## Saccharomyces cerevisiae TIM10, Mitochondrial import inner membrane translocase subunit TIM10 [P87108]

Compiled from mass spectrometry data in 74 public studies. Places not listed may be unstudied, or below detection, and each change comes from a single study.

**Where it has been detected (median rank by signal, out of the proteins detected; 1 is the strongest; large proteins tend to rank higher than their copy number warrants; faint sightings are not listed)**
colonies  no. 410 of 2500 (1 study)
cultured cells  no. 1100 of 3300 (60 studies, middle half 730 to 1500)
meiotic cells  no. 1000 of 2600 (1 study)

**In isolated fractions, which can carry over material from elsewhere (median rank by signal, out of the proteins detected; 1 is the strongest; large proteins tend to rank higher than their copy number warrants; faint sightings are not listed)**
cultured cells, mitochondria  no. 150 of 2800 (5 studies, 76 to 250)
cultured cells, nucleus  no. 160 of 3300 (1 study)
cultured cells, 3,000 g pellet  no. 240 of 3900 (1 study)
cultured cells, 1,000 g pellet  no. 260 of 3900 (1 study)
cultured cells, 6,000 g pellet  no. 660 of 4000 (1 study)

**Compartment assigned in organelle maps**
mitochondrion  yeast cells

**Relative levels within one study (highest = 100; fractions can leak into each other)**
fractions of cultured cells: 30 kDa filter retentate 100, 50 kDa filter retentate 96, 100 kDa filter retentate 43
fractions of cultured cells: 3,000 g pellet 100, 1,000 g pellet 85, 6,000 g pellet 25, cytosol 5, down to 78,000 g pellet 1

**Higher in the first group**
prior heat shock vs no heat shock, 1 h glucose starvation, in haploid Saccharomyces cerevisiae cells grown in SCD medium: 1.7× (n=4)

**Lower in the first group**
ups1Δ vs wild type, in Saccharomyces cerevisiae cells grown in synthetic complete glucose medium: 1.7× (n=4)
10 h vs 0 h in sporulation medium, in diploid SK1 budding yeast cells: 2× (n=3)
8 mM DTT (2 h) vs untreated, in whole-cell homogenate of Saccharomyces cerevisiae (strain SSY122) cells grown in SCD medium: 2.3× (n=3)
Su9 presequence-Mge1 vs native Mge1, both under PSD1 overexpression stress, in whole-cell lysates of W303 yeast expressing V5-Pdr3: 1.8× (n=3)

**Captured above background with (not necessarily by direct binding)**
Phb1-ALFA pull-down vs untagged wild type, both treated with DSG, in anti-ALFA pull-downs from isolated mitochondria of Saccharomyces cerevisiae W303 strains: 7× (n=5)
intermembrane space APEX vs no APEX, wild type, in streptavidin pull-downs of biotinylated proteins from isolated mitochondria of Saccharomyces cerevisiae: quantified only in WT IMS-APEX (n=4)

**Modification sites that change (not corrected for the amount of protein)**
S50 phosphorylation (P87108): nitrogen starvation vs exponential growth, wild type, in Saccharomyces cerevisiae wild-type cells grown in synthetic dextrose complete medium: 2.1× lower (n=6)
T72 phosphorylation (P87108): nitrogen starvation vs exponential growth, wild type, in Saccharomyces cerevisiae wild-type cells grown in synthetic dextrose complete medium: 2.5× lower (n=6)